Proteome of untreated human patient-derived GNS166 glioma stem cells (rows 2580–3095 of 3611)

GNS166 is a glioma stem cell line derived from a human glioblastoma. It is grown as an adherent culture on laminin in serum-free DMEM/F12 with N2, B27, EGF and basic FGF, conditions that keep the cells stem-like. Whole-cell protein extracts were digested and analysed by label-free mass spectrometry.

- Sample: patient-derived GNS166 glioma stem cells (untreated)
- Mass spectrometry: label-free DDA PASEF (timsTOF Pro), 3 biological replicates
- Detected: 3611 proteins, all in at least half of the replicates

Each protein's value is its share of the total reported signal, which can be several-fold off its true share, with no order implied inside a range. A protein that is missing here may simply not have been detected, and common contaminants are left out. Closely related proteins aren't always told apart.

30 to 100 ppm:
- ACAD11
- AMFR
- ANKRD50
- ATPAF1
- BAG2
- BCHE
- BCS1L
- BYSL
- CACNA2D1
- CDK13
- CEP131
- CHEK1
- COL5A2
- COQ9
- CORO1B
- COX15
- CPSF2
- CRYZ
- DDAH1
- DHX8
- DPM3
- ELMOD2
- ERI1
- ESF1
- EXOC1
- GCSH
- GEMIN4
- GRPEL1
- GTPBP6
- HERC5
- IGBP1
- INTS5
- IRAK1
- ITPR1
- KDSR
- KMT2C
- LACTB
- LIMCH1
- MAOA
- MBNL1
- MED16
- MTIF2
- MTX2
- MVB12A
- MXRA7
- MYH14
- NAGLU
- NBAS
- NEK9
- NFXL1
- NKRF
- NOC4L
- NUP58
- OGFR
- OXA1L
- PACSIN3
- PALS2
- PAPSS1
- PFAS
- PHF3
- PLBD2
- POLR1B
- PPAN
- PPT1
- PREB
- PRKCA
- PUM2
- RBM15
- RFT1
- SF3B4
- SH3GLB2
- SMARCC1
- SNX27
- SOX2
- SPECC1L
- SRGAP2
- STAG1
- SURF1
- TBC1D5
- TRMT2A
- TSR2
- TXNDC12
- UBE3C
- UCK2
- UGCG
- UHRF2
- USP15
- UTP14A
- VRK2
- VWA8
- ZNF217
- ZNF384

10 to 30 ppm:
- AAMP
- AAR2
- ABCB10
- ABCB6
- ABR
- ACAA2
- ACOX3
- ADK
- ADPGK
- ADPRS
- AGL
- AGTPBP1
- AKAP1
- AKAP9
- ALAD
- ANKHD1
- ANKLE2
- ANKRD28
- APBB2
- APP
- APTX
- ARAF
- ARFGAP1
- ARFIP2
- ARID4B
- ARMT1
- ATG5
- ATG7
- ATP13A1
- ATP2B1
- AURKB
- B3GAT3
- B3GLCT
- BANF1
- BET1
- BLVRB
- BPNT2
- BTF3L4
- BUD23
- C2CD5
- CALCOCO2
- CAMK2B
- CAMK2G
- CAP2
- CAPG
- CARHSP1
- CARM1
- CASP3
- CASP6
- CAV2
- CBL
- CCDC137
- CCDC22
- CCDC51
- CCNL1
- CDC40
- CDC42BPA
- CDC42BPB
- CDC42EP1
- CDK5RAP1
- CDK9
- CDKAL1
- CENPF
- CGNL1
- CHLSN
- CLCN3
- CLPP
- COX7A2L
- CPM
- CRIP2
- CTCF
- CTNNAL1
- CTPS2
- CUL3
- CWF19L1
- CXADR
- CYBC1
- DBR1
- DCK
- DCTD
- DDX31
- DEGS1
- DERA
- DHODH
- DHRS7B
- DHTKD1
- DHX29
- DIMT1
- DLGAP4
- DNAJB6
- DNAJC1
- DNAJC10
- DNAJC2
- DNM1
- DNTTIP2
- DPF2
- DPYSL4
- DR1
- DTNA
- DUT
- EDEM3
- EFL1
- EIF2AK4
- EIF3K
- ELOB
- ELP2
- EML1
- EML2
- ENDOD1
- ENSA
- EPDR1
- ERMP1
- EXOC3
- EXOC8
- EXOSC5
- FAHD1
- FANCD2
- FANCI
- FARS2
- FBXL18
- FIBP
- FMNL2
- FN3K
- FOXRED1
- FPGS
- FRMD4A
- FSTL1
- FUCA2
- GAK
- GALNT5
- GATAD2A
- GBA2
- GBP2
- GCAT
- GCLC
- GDAP1
- GDAP2
- GINS3
- GLA
- GLE1
- GRIPAP1
- GTF3C1
- GTSE1
- HCFC2
- HIBCH
- HIP1R
- HIRIP3
- HK2
- HLA-H
- HOOK3
- HS2ST1
- HSD17B11
- HSPA14
- IGF2BP2
- IGF2BP3
- IKBKB
- IMPA1
- INPPL1
- INTS14
- IRF2BP1
- IRF2BPL
- IST1
- ISY1
- ITGB8
- JUP
- KCTD9
- KGD4
- KHDRBS3
- KIF13B
- KIF21A
- KIF5C
- KMT2A
- KNTC1
- L1CAM
- LASP1
- LIG4
- LONP2
- LRIG1
- LRPAP1
- LRRFIP1
- LRSAM1
- LSAMP
- LSM14B
- LZIC
- MACROH2A2
- MAGED1
- MAP1LC3A
- MAP1S
- MAP2K1
- MAP2K2
- MAPKAPK2
- MAU2
- MDN1
- MEA1
- MED12
- MEN1
- MEPCE
- MESD
- MET
- METTL13
- METTL3
- MFAP1
- MICA
- MICAL2
- MLH1
- MOB4
- MPG
- MPP1
- MPZL1
- MRPL32
- MRPL41
- MRPS14
- MRPS30
- MRPS35
- MT-CYB
- MTMR1
- MTPAP
- MYCBP2
- MYO5A
- MYO9B
- NAA40
- NAT14
- NCAPH
- NCOR1
- NDC1
- NDRG3
- NDUFAF3
- NDUFB11
- NDUFB3
- NDUFB9
- NEDD4L
- NFIC
- NHSL3
- NIPSNAP3A
- NLN
- NMNAT1
- NOCT
- NOL9
- NOSIP
- NQO2
- NRCAM
- NUDCD3
- NUFIP2
- NUP43
- NUTF2
- NXN
- OSBPL5
- OSGEP
- PANX1
- PARS2
- PCID2
- PCYT2
- PDF
- PDHX
- PDLIM4
- PELO
- PEPD
- PEX16
- PEX19
- PGM2
- PGM2L1
- PHC2
- PHF1
- PHF2
- PHKB
- PIEZO1
- PIGU
- PIK3R4
- PIP4K2B
- PITPNA
- PKD2
- PLEKHA5
- PLK1
- PLS1
- PLSCR1
- POLB
- POLR1A
- POLR1C
- POLR1F
- POLR2E
- POLR3C
- PPIL4
- PPIP5K2
- PPM1B
- PPP1R21
- PPP1R7
- PPP4C
- PQBP1
- PRAF2
- PREX1
- PRRC2B
- PSMB8
- PSMB9
- PSMD9
- PSME4
- PTBP2
- PTGR3
- PTPRG
- PTRH1
- PUM1
- PUS7
- QSER1
- QTRT2
- RAB23
- RAB32
- RAB6A
- RABGGTB
- RAE1
- RAP2B
- RBBP5
- RBM19
- RBM22
- RBM34
- RBM42
- RBPJ
- RCC1L
- RCOR1
- RING1
- RINT1
- RMND1
- RPL36A
- RPP40
- RPRD1A
- RPS27
- RPS27L
- RRAS
- RRP1
- RTF1
- RUFY1
- SAMD9
- SAR1B
- SBF1
- SDF4
- SEC11C
- SELENOH
- SENP1
- SFXN2
- SH3BGRL3
- SHCBP1
- SHOC2
- SHTN1
- SKIC8
- SLC25A17
- SLC26A6
- SLC35B2
- SLC38A10
- SLC38A2
- SLC44A1
- SLC7A1
- SLC7A11
- SLC7A5
- SLK
- SMAP1
- SMARCD2
- SMG1
- SNX18
- SORD
- SRC
- SRCAP
- SRPK1
- STAT5B
- STRIP1
- STRN3
- STRN4
- SUGT1
- TATDN1
- TBC1D15
- TBL1XR1
- TDRD7
- TEFM
- TERF2IP
- TFIP11
- THYN1
- TIAL1
- TIMM23
- TIMMDC1
- TMED1
- TMEM97
- TNS3
- TOE1
- TP53
- TP53BP2
- TRIO
- TRMT112
- TRMT61A
- TSPAN9
- TST
- TTC17
- TUBA4A
- TUBB4A
- TUBGCP2
- TUBGCP3
- UBA5
- UBA7
- UBAC2
- UBLCP1
- UBQLN4
- UBXN1
- USP11
- USP4
- USP8
- UXT
- VAMP5
- VAT1L
- VCAN
- VCPIP1
- VPS13A
- VPS13C
- VPS18
- VPS28
- VPS39
- VPS4A
- WASHC4
- WDR41
- WDR43
- WDR44
- WDR46
- WDR76
- WTAP
- YTHDF1
- ZFP91
- ZNF638
- ZPR1
- ZWILCH